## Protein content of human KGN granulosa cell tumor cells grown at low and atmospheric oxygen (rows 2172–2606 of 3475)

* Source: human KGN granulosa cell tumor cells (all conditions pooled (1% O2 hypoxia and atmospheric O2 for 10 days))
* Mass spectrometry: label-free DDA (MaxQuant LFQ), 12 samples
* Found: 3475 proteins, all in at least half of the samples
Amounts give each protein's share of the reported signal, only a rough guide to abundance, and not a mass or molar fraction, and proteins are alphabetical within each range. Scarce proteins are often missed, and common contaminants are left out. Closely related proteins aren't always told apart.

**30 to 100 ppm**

| gene | protein name |
| --- | --- |
| AAAS | Aladin |
| AAK1 | AP2-associated protein kinase 1 |
| AAMDC | Mth938 domain-containing protein |
| ABHD12 | Lysophosphatidylserine lipase ABHD12 |
| ABI2 | Abl interactor 2 |
| ACADSB | Short/branched chain specific acyl-CoA dehydrogenase, mitochondrial |
| ACTR10 | Actin-related protein 10 |
| ACTR1B | Beta-centractin |
| ADAM10 | Disintegrin and metalloproteinase domain-containing protein 10 |
| AK6 | Adenylate kinase isoenzyme 6 |
| AKAP13 | A-kinase anchor protein 13 |
| AKAP8 | A-kinase anchor protein 8 |
| AKR1D1 | Aldo-keto reductase family 1 member D1 |
| AKT1S1 | Proline-rich AKT1 substrate 1 |
| AMPD2 | AMP deaminase 2 |
| ANKFY1 | Rabankyrin-5 |
| ANO10 | Anoctamin-10 |
| ANTXR1 | Anthrax toxin receptor 1 |
| AP2S1 | AP-2 complex subunit sigma |
| AP3M1 | AP-3 complex subunit mu-1 |
| APPL1 | DCC-interacting protein 13-alpha |
| ARFGEF1 | Brefeldin A-inhibited guanine nucleotide-exchange protein 1 |
| ARHGEF7 | Rho guanine nucleotide exchange factor 7 |
| ARIH1 | E3 ubiquitin-protein ligase ARIH1 |
| ARL2BP | ADP-ribosylation factor-like protein 2-binding protein |
| ASAH1 | Acid ceramidase |
| ASAP2 | Arf-GAP with SH3 domain, ANK repeat and PH domain-containing protein 2 |
| ASMTL | Probable bifunctional dTTP/UTP pyrophosphatase/methyltransferase protein |
| ATL2 | Atlastin-2 |
| ATP2C1 | Calcium-transporting ATPase type 2C member 1 |
| ATP6AP2 | Renin receptor |
| ATXN2 | Ataxin-2 |
| AUP1 | Lipid droplet-regulating VLDL assembly factor AUP1 |
| BAZ1B | Tyrosine-protein kinase BAZ1B |
| BCAP29 | B-cell receptor-associated protein 29 |
| BCAR1 | Breast cancer anti-estrogen resistance protein 1 |
| BCL2L1 | Bcl-2-like protein 1 |
| BCL2L13 | Bcl-2-like protein 13 |
| BDH2 | Dehydrogenase/reductase SDR family member 6 |
| BRCC3 | Lys-63-specific deubiquitinase BRCC36 |
| BRD4 | Bromodomain-containing protein 4 |
| BROX | BRO1 domain-containing protein BROX |
| BYSL | Bystin |
| CALB2 | Calretinin |
| CASP1 | Caspase-1 |
| CASP4 | Caspase-4 |
| CASP6 | Caspase-6 |
| CBX1 | Chromobox protein homolog 1 |
| CCN1 | CCN family member 1 |
| CCS | Copper chaperone for superoxide dismutase |
| CD276 | CD276 antigen |
| CDH2 | Cadherin-2 |
| CDK11B | Cyclin-dependent kinase 11B |
| CDK5RAP3 | CDK5 regulatory subunit-associated protein 3 |
| CDK6 | Cyclin-dependent kinase 6 |
| CEBPZ | CCAAT/enhancer-binding protein zeta |
| CELF1 | CUGBP Elav-like family member 1 |
| CFAP20 | Cilia- and flagella-associated protein 20 |
| CHLSN | Protein cholesin |
| CHMP1A | Charged multivesicular body protein 1a |
| CHURC1-FNTB | Protein farnesyltransferase subunit beta |
| CIAO1 | Probable cytosolic iron-sulfur protein assembly protein CIAO1 |
| CIP2A | Protein CIP2A |
| CKS1B | Cyclin-dependent kinases regulatory subunit 1 |
| CLASP1 | CLIP-associating protein 1 |
| CLASP2 | CLIP-associating protein 2 |
| CLPP | ATP-dependent Clp protease proteolytic subunit, mitochondrial |
| CLPTM1L | Lipid scramblase CLPTM1L |
| CLPX | ATP-dependent clpX-like chaperone, mitochondrial |
| CLUH | Clustered mitochondria protein homolog |
| CNOT1 | CCR4-NOT transcription complex subunit 1 |
| CNOT2 | CCR4-NOT transcription complex subunit 2 |
| CNOT3 | CCR4-NOT transcription complex subunit 3 |
| CNOT7 | CCR4-NOT transcription complex subunit 7 |
| COL5A1 | Collagen alpha-1(V) chain |
| COL6A2 | Collagen alpha-2(VI) chain |
| COX20 | Cytochrome c oxidase assembly protein COX20, mitochondrial |
| CPA4 | Carboxypeptidase A4 |
| CPSF2 | Cleavage and polyadenylation specificity factor subunit 2 |
| CPT2 | Carnitine O-palmitoyltransferase 2, mitochondrial |
| CRABP2 | Cellular retinoic acid-binding protein 2 |
| CRAT | Carnitine O-acetyltransferase |
| CREB1/ATF1 | Cyclic AMP-responsive element-binding protein 1 |
| CSPG4 | Chondroitin sulfate proteoglycan 4 |
| CSTF1 | Cleavage stimulation factor subunit 1 |
| CTNNBL1 | Beta-catenin-like protein 1 |
| CUL4A | Cullin-4A |
| CYB5R1 | NADH-cytochrome b5 reductase 1 |
| CYBRD1 | Plasma membrane ascorbate-dependent reductase CYBRD1 |
| CYP2S1 | Cytochrome P450 2S1 |
| DAGLB | Diacylglycerol lipase-beta |
| DAPK3 | Death-associated protein kinase 3 |
| DARS2 | Aspartate--tRNA ligase, mitochondrial |
| DCAF7 | DDB1- and CUL4-associated factor 7 |
| DCK | Deoxycytidine kinase |
| DCTD | Deoxycytidylate deaminase |
| DCTN4 | Dynactin subunit 4 |
| DCTPP1 | dCTP pyrophosphatase 1 |
| DDX18 | ATP-dependent RNA helicase DDX18 |
| DDX27 | Probable ATP-dependent RNA helicase DDX27 |
| DDX50 | ATP-dependent RNA helicase DDX50 |
| DHX29 | ATP-dependent RNA helicase DHX29 |
| DIAPH3 | Protein diaphanous homolog 3 |
| DIMT1 | Dimethyladenosine transferase |
| DIS3 | Exosome complex exonuclease RRP44 |
| DLGAP4 | Disks large-associated protein 4 |
| DNAJA3 | DnaJ homolog subfamily A member 3, mitochondrial |
| DNAJC11 | DnaJ homolog subfamily C member 11 |
| DNAJC13 | DnaJ homolog subfamily C member 13 |
| DTX3L | E3 ubiquitin-protein ligase DTX3L |
| EBP | 3-beta-hydroxysteroid-Delta(8),Delta(7)-isomerase |
| ECHDC1 | Ethylmalonyl-CoA decarboxylase |
| EEF1A2 | Elongation factor 1-alpha 2 |
| EIF2B2 | Translation initiation factor eIF2B subunit beta |
| EIF2B4 | Translation initiation factor eIF2B subunit delta |
| ELAC2 | Zinc phosphodiesterase ELAC protein 2 |
| EMC2 | ER membrane protein complex subunit 2 |
| EMC3 | ER membrane protein complex subunit 3 |
| EMC7 | Endoplasmic reticulum membrane protein complex subunit 7 |
| EPN1 | Epsin-1 |
| EPS15L1 | Epidermal growth factor receptor substrate 15-like 1 |
| ERCC2 | General transcription and DNA repair factor IIH helicase subunit XPD |
| ERGIC3 | Endoplasmic reticulum-Golgi intermediate compartment protein 3 |
| ETHE1 | Persulfide dioxygenase ETHE1, mitochondrial |
| EXOC1 | Exocyst complex component 1 |
| EXOC2 | Exocyst complex component 2 |
| EXOC5 | Exocyst complex component 5 |
| EXOC6B | Exocyst complex component 6B |
| EXOSC10 | Exosome complex component 10 |
| EXOSC6 | Exosome complex component MTR3 |
| EXOSC7 | Exosome complex component RRP42 |
| FADS1 | Acyl-CoA (8-3)-desaturase |
| FAM114A2 | Protein FAM114A2 |
| FDFT1 | Squalene synthase |
| FHIP2A | FHF complex subunit HOOK interacting protein 2A |
| FIP1L1 | Pre-mRNA 3'-end-processing factor FIP1 |
| FIS1 | Mitochondrial fission 1 protein |
| FKBP15 | FK506-binding protein 15 |
| FTO | Alpha-ketoglutarate-dependent dioxygenase FTO |
| FUCA1 | Tissue alpha-L-fucosidase |
| FXR2 | RNA-binding protein FXR2 |
| GAA | Lysosomal alpha-glucosidase |
| GALE | UDP-glucose 4-epimerase |
| GALNT7 | N-acetylgalactosaminyltransferase 7 |
| GAPVD1 | GTPase-activating protein and VPS9 domain-containing protein 1 |
| GJA1 | Gap junction alpha-1 protein |
| GNB4 | Guanine nucleotide-binding protein subunit beta-4 |
| GNL1 | Guanine nucleotide-binding protein-like 1 |
| GNL3 | Guanine nucleotide-binding protein-like 3 |
| GOLGA2 | Golgin subfamily A member 2 |
| GOLGA3 | Golgin subfamily A member 3 |
| GOSR2 | Golgi SNAP receptor complex member 2 |
| GSTM2 | Glutathione S-transferase Mu 2 |
| GTF2F1 | General transcription factor IIF subunit 1 |
| GYS1 | Glycogen [starch] synthase, muscle |
| H1-3 | Histone H1.3 |
| HACD2 | Very-long-chain (3R)-3-hydroxyacyl-CoA dehydratase 2 |
| HAGH | Hydroxyacylglutathione hydrolase, mitochondrial |
| HDAC1 | Histone deacetylase 1 |
| HEXIM1 | Protein HEXIM1 |
| HMBS | Porphobilinogen deaminase |
| HMGCL | Hydroxymethylglutaryl-CoA lyase, mitochondrial |
| HNRNPLL | Heterogeneous nuclear ribonucleoprotein L-like |
| HSD17B11 | Estradiol 17-beta-dehydrogenase 11 |
| HSPBP1 | Hsp70-binding protein 1 |
| IDH3B | Isocitrate dehydrogenase [NAD] subunit beta, mitochondrial |
| IK | Protein Red |
| IKBKG | NF-kappa-B essential modulator |
| ILVBL | 2-hydroxyacyl-CoA lyase 2 |
| IMPA1 | Inositol monophosphatase 1 |
| IMPDH1 | Inosine-5'-monophosphate dehydrogenase 1 |
| INTS3 | Integrator complex subunit 3 |
| IST1 | IST1 homolog |
| ITGB3 | Integrin beta-3 |
| ITGB5 | Integrin beta-5 |
| ITPR3 | Inositol 1,4,5-trisphosphate-gated calcium channel ITPR3 |
| ITPRID2 | Protein ITPRID2 |
| ITSN1 | Intersectin-1 |
| JAGN1 | Protein jagunal homolog 1 |
| JMJD6 | Bifunctional arginine demethylase and lysyl-hydroxylase JMJD6 |
| JUP | Junction plakoglobin |
| KCTD12 | BTB/POZ domain-containing protein KCTD12 |
| KGD4 | Alpha-ketoglutarate dehydrogenase component 4 |
| KIF23 | Kinesin-like protein KIF23 |
| KIFBP | KIF-binding protein |
| KLC2 | Kinesin light chain 2 |
| KNTC1 | Kinetochore-associated protein 1 |
| KRAS | GTPase KRas |
| KRR1 | KRR1 small subunit processome component homolog |
| LACTB2 | Endoribonuclease LACTB2 |
| LARP4 | La-related protein 4 |
| LCLAT1 | Lysocardiolipin acyltransferase 1 |
| LEMD2 | LEM domain-containing protein 2 |
| LIMCH1 | LIM and calponin homology domains-containing protein 1 |
| LPCAT1 | Lysophosphatidylcholine acyltransferase 1 |
| LTN1 | E3 ubiquitin-protein ligase listerin |
| MACROH2A2 | Core histone macro-H2A.2 |
| MAP1S | Microtubule-associated protein 1S |
| MAP2K4 | Dual specificity mitogen-activated protein kinase kinase 4 |
| MAPK3 | Mitogen-activated protein kinase 3 |
| ME1 | NADP-dependent malic enzyme |
| MEMO1 | Protein MEMO1 |
| METTL26 | Methyltransferase-like 26 |
| MFF | Mitochondrial fission factor |
| MGLL | Monoglyceride lipase |
| MIA3 | Transport and Golgi organization protein 1 homolog |
| MICAL2 | [F-actin]-monooxygenase MICAL2 |
| MMAB | Corrinoid adenosyltransferase MMAB |
| MMUT | Methylmalonyl-CoA mutase, mitochondrial |
| MORF4L2 | Mortality factor 4-like protein 2 |
| MPHOSPH10 | U3 small nucleolar ribonucleoprotein protein MPP10 |
| MRPL1 | Large ribosomal subunit protein uL1m |
| MRPL11 | Large ribosomal subunit protein uL11m |
| MRPL15 | Large ribosomal subunit protein uL15m |
| MRPL19 | Large ribosomal subunit protein bL19m |
| MRPL23 | Large ribosomal subunit protein uL23m |
| MRPL3 | Large ribosomal subunit protein uL3m |
| MRPL38 | Large ribosomal subunit protein mL38 |
| MRPL39 | Large ribosomal subunit protein mL39 |
| MRPL47 | Large ribosomal subunit protein uL29m |
| MRPS2 | Small ribosomal subunit protein uS2m |
| MRPS31 | Small ribosomal subunit protein mS31 |
| MRPS9 | Small ribosomal subunit protein uS9m |
| MRTO4 | mRNA turnover protein 4 homolog |
| MYEF2 | Myelin expression factor 2 |
| NAA25 | N-alpha-acetyltransferase 25, NatB auxiliary subunit |
| NAGLU | Alpha-N-acetylglucosaminidase |
| NAPG | Gamma-soluble NSF attachment protein |
| NCBP2 | Nuclear cap-binding protein subunit 2 |
| NCDN | Neurochondrin |
| NDUFA2 | NADH dehydrogenase [ubiquinone] 1 alpha subcomplex subunit 2 |
| NDUFS7 | NADH dehydrogenase [ubiquinone] iron-sulfur protein 7, mitochondrial |
| NEDD4 | E3 ubiquitin-protein ligase NEDD4 |
| NEU1 | Sialidase-1 |
| NFIC | Nuclear factor 1 C-type |
| NHERF2 | Na(+)/H(+) exchange regulatory cofactor NHE-RF2 |
| NMD3 | 60S ribosomal export protein NMD3 |
| NMI | N-myc-interactor |
| NOB1 | RNA-binding protein NOB1 |
| NOC2L | Nucleolar complex protein 2 homolog |
| NOC3L | Nucleolar complex protein 3 homolog |
| NOSIP | Nitric oxide synthase-interacting protein |
| NPTN | Neuroplastin |
| NRM | Nurim |
| NT5C | 5'(3')-deoxyribonucleotidase, cytosolic type |
| NTPCR | Cancer-related nucleoside-triphosphatase |
| NUDCD2 | NudC domain-containing protein 2 |
| NUDT9 | ADP-ribose pyrophosphatase, mitochondrial |
| NUFIP2 | FMR1-interacting protein NUFIP2 |
| NUP214 | Nuclear pore complex protein Nup214 |
| NUP35 | Nucleoporin NUP35 |
| NUP85 | Nuclear pore complex protein Nup85 |
| NUP88 | Nuclear pore complex protein Nup88 |
| NXN | Nucleoredoxin |
| OSBP | Oxysterol-binding protein 1 |
| OSBPL1A | Oxysterol-binding protein-related protein 1 |
| OSBPL9 | Oxysterol-binding protein-related protein 9 |
| OXA1L | Mitochondrial inner membrane protein OXA1L |
| PACS1 | Phosphofurin acidic cluster sorting protein 1 |
| PAF1 | RNA polymerase II-associated factor 1 homolog |
| PARP14 | Protein mono-ADP-ribosyltransferase PARP14 |
| PBK | Lymphokine-activated killer T-cell-originated protein kinase |
| PC | Pyruvate carboxylase, mitochondrial |
| PDHX | Pyruvate dehydrogenase protein X component, mitochondrial |
| PDLIM3 | PDZ and LIM domain protein 3 |
| PDS5A | Sister chromatid cohesion protein PDS5 homolog A |
| PELO | Protein pelota homolog |
| PEX14 | Peroxisomal membrane protein PEX14 |
| PGK2 | Phosphoglycerate kinase 2 |
| PHF5A | PHD finger-like domain-containing protein 5A |
| PHLDB1 | Pleckstrin homology-like domain family B member 1 |
| PHPT1 | 14 kDa phosphohistidine phosphatase |
| PIH1D1 | PIH1 domain-containing protein 1 |
| PIP4K2A | Phosphatidylinositol 5-phosphate 4-kinase type-2 alpha |
| PKN2 | Serine/threonine-protein kinase N2 |
| PLD3 | 5'-3' exonuclease PLD3 |
| PLRG1 | Pleiotropic regulator 1 |
| PLXNB2 | Plexin-B2 |
| PNMA2 | Paraneoplastic antigen Ma2 |
| PNPLA6 | Patatin-like phospholipase domain-containing protein 6 |
| PNPO | Pyridoxine-5'-phosphate oxidase |
| POFUT2 | GDP-fucose protein O-fucosyltransferase 2 |
| POLR1B | DNA-directed RNA polymerase I subunit RPA2 |
| POP1 | Ribonucleases P/MRP protein subunit POP1 |
| PPFIBP1 | Liprin-beta-1 |
| PPIF | Peptidyl-prolyl cis-trans isomerase F, mitochondrial |
| PPM1F | Protein phosphatase 1F |
| PPME1 | Protein phosphatase methylesterase 1 |
| PPP1R9B | Neurabin-2 |
| PPP2R5E | Serine/threonine-protein phosphatase 2A 56 kDa regulatory subunit epsilon isoform |
| PRAF2 | PRA1 family protein 2 |
| PREPL | Prolyl endopeptidase-like |
| PRKAA1 | 5'-AMP-activated protein kinase catalytic subunit alpha-1 |
| PRKAG1 | 5'-AMP-activated protein kinase subunit gamma-1 |
| PRPF31 | U4/U6 small nuclear ribonucleoprotein Prp31 |
| PRPF6 | Pre-mRNA-processing factor 6 |
| PRPSAP2 | Phosphoribosyl pyrophosphate synthase-associated protein 2 |
| PRUNE2 | Protein prune homolog 2 |
| PTP4A2/PTP4A1 | Protein tyrosine phosphatase type IVA 2 |
| PTPN14 | Tyrosine-protein phosphatase non-receptor type 14 |
| PTPN23 | Tyrosine-protein phosphatase non-receptor type 23 |
| PURA | Transcriptional activator protein Pur-alpha |
| PWP1 | Periodic tryptophan protein 1 homolog |
| RAB13 | Ras-related protein Rab-13 |
| RAB27A | Ras-related protein Rab-27A |
| RAB3GAP2 | Rab3 GTPase-activating protein non-catalytic subunit |
| RAB5A | Ras-related protein Rab-5A |
| RAB8B | Ras-related protein Rab-8B |
| RAVER1 | Ribonucleoprotein PTB-binding 1 |
| RBM12 | RNA-binding protein 12 |
| RBM12B | RNA-binding protein 12B |
| RBM15 | RNA-binding protein 15 |
| RBM17 | Splicing factor 45 |
| RBM7 | RNA-binding protein 7 |
| RBPMS | RNA-binding protein with multiple splicing |
| RETREG3 | Reticulophagy regulator 3 |
| RFC3 | Replication factor C subunit 3 |
| RHOT2 | Mitochondrial Rho GTPase 2 |
| RIPK1 | Receptor-interacting serine/threonine-protein kinase 1 |
| RNASEH2A | Ribonuclease H2 subunit A |
| RNF214 | RING finger protein 214 |
| RP2 | Protein XRP2 |
| RPAP3 | RNA polymerase II-associated protein 3 |
| RPF2 | Ribosome production factor 2 homolog |
| RRAGC/RRAGD | Ras-related GTP-binding protein C |
| RRP1 | Ribosomal RNA processing protein 1 homolog A |
| RTN1 | Reticulon-1 |
| RWDD1 | RWD domain-containing protein 1 |
| SACM1L | Phosphatidylinositol-3-phosphatase SAC1 |
| SAMD9 | Sterile alpha motif domain-containing protein 9 |
| SBDS | Ribosome maturation protein SBDS |
| SCAF8 | SR-related and CTD-associated factor 8 |
| SCAMP2 | Secretory carrier-associated membrane protein 2 |
| SCO1 | Protein SCO1 homolog, mitochondrial |
| SCPEP1 | Retinoid-inducible serine carboxypeptidase |
| SEC24B | Protein transport protein Sec24B |
| SEH1L | Nucleoporin SEH1 |
| SEL1L | Protein sel-1 homolog 1 |
| SEPHS1 | Selenide, water dikinase 1 |
| SEPTIN8 | Septin-8 |
| SERPINB1 | Leukocyte elastase inhibitor |
| SERPINB8 | Serpin B8 |
| SKIC2 | Superkiller complex protein 2 |
| SLAIN2 | SLAIN motif-containing protein 2 |
| SLC12A4 | Solute carrier family 12 member 4 |
| SLC25A12 | Electrogenic aspartate/glutamate antiporter SLC25A12, mitochondrial |
| SLC2A3/SLC2A14 | Solute carrier family 2, facilitated glucose transporter member 3 |
| SLC33A1 | Acetyl-coenzyme A transporter 1 |
| SMAD4 | Mothers against decapentaplegic homolog 4 |
| SMARCA4 | SWI/SNF-related matrix-associated actin-dependent regulator of chromatin subfamily A member 4 |
| SMARCD1 | SWI/SNF-related matrix-associated actin-dependent regulator of chromatin subfamily D member 1 |
| SMARCE1 | SWI/SNF-related matrix-associated actin-dependent regulator of chromatin subfamily E member 1 |
| SMNDC1 | Survival of motor neuron-related-splicing factor 30 |
| SNAPIN | SNARE-associated protein Snapin |
| SNTB2 | Beta-2-syntrophin |
| SNW1 | SNW domain-containing protein 1 |
| SNX18 | Sorting nexin-18 |
| SPAG9 | C-Jun-amino-terminal kinase-interacting protein 4 |
| SPATS2L | SPATS2-like protein |
| SPECC1L | Cytospin-A |
| SPTLC1 | Serine palmitoyltransferase 1 |
| SPTLC2 | Serine palmitoyltransferase 2 |
| SQOR | Sulfide:quinone oxidoreductase, mitochondrial |
| SRP19 | Signal recognition particle 19 kDa protein |
| SRPK1 | SRSF protein kinase 1 |
| STAM2 | Signal transducing adapter molecule 2 |
| STIM1 | Stromal interaction molecule 1 |
| STK10 | Serine/threonine-protein kinase 10 |
| STK38 | Serine/threonine-protein kinase 38 |
| STX18 | Syntaxin-18 |
| STXBP3 | Syntaxin-binding protein 3 |
| SUGP2 | SURP and G-patch domain-containing protein 2 |
| SVIL | Supervillin |
| SYMPK | Symplekin |
| TAP2 | Antigen peptide transporter 2 |
| TBCD | Tubulin-specific chaperone D |
| TBK1 | Serine/threonine-protein kinase TBK1 |
| TBL3 | Transducin beta-like protein 3 |
| TCAF1 | TRPM8 channel-associated factor 1 |
| TCIRG1 | V-type proton ATPase 116 kDa subunit a 3 |
| TCOF1 | Treacle protein |
| THOC3 | THO complex subunit 3 |
| TMEM165 | Putative divalent cation/proton antiporter TMEM165 |
| TMEM214 | Transmembrane protein 214 |
| TMEM263 | Transmembrane protein 263 |
| TMOD1 | Tropomodulin-1 |
| TMTC3 | Protein O-mannosyl-transferase TMTC3 |
| TOMM22 | Mitochondrial import receptor subunit TOM22 homolog |
| TOR1A | Torsin-1A |
| TPMT | Thiopurine S-methyltransferase |
| TRADD | Tumor necrosis factor receptor type 1-associated DEATH domain protein |
| TRIM22 | E3 ubiquitin-protein ligase TRIM22 |
| TRIO | Triple functional domain protein |
| TRIP13 | Pachytene checkpoint protein 2 homolog |
| TRIR | Telomerase RNA component interacting RNase |
| TTC9C | Tetratricopeptide repeat protein 9C |
| TXNIP | Thioredoxin-interacting protein |
| UBE2C | Ubiquitin-conjugating enzyme E2 C |
| UBE2O | (E3-independent) E2 ubiquitin-conjugating enzyme |
| UBE3C | Ubiquitin-protein ligase E3C |
| UBLCP1 | Ubiquitin-like domain-containing CTD phosphatase 1 |
| UBXN6 | UBX domain-containing protein 6 |
| UBXN7 | UBX domain-containing protein 7 |
| UCHL5 | Ubiquitin carboxyl-terminal hydrolase isozyme L5 |
| UQCR10 | Cytochrome b-c1 complex subunit 9 |
| UQCRH | Cytochrome b-c1 complex subunit 6, mitochondrial |
| USP11 | Ubiquitin carboxyl-terminal hydrolase 11 |
| USP15 | Ubiquitin carboxyl-terminal hydrolase 15 |
| USP39 | Ubiquitin carboxyl-terminal hydrolase 39 |
| UTP3 | Something about silencing protein 10 |
| VAMP7 | Vesicle-associated membrane protein 7 |
| VAV2 | Guanine nucleotide exchange factor VAV2 |
| VMP1 | Vacuole membrane protein 1 |
| VPS13C | Intermembrane lipid transfer protein VPS13C |
| VPS37B | Vacuolar protein sorting-associated protein 37B |
| WASF2 | Actin-binding protein WASF2 |
| WASHC2A/WASHC2C | WASH complex subunit 2A |
| WASHC4 | WASH complex subunit 4 |
| WBP11 | WW domain-binding protein 11 |
| WDR12 | Ribosome biogenesis protein WDR12 |
| WDR18 | WD repeat-containing protein 18 |
| WDR36 | WD repeat-containing protein 36 |
| WDR43 | WD repeat-containing protein 43 |
| WDR82 | WD repeat-containing protein 82 |
| XPO7 | Exportin-7 |
| YARS2 | Tyrosine--tRNA ligase, mitochondrial |
| YES1 | Tyrosine-protein kinase Yes |
| YIF1B | Protein YIF1B |
| YME1L1 | ATP-dependent zinc metalloprotease YME1L1 |
| ZC3H14 | Zinc finger CCCH domain-containing protein 14 |
| ZC3HAV1L | Zinc finger CCCH-type antiviral protein 1-like |
| ZFR | Zinc finger RNA-binding protein |
| ZNF326 | DBIRD complex subunit ZNF326 |
| ZNF622 | Cytoplasmic 60S subunit biogenesis factor ZNF622 |
| ZRANB2 | Zinc finger Ran-binding domain-containing protein 2 |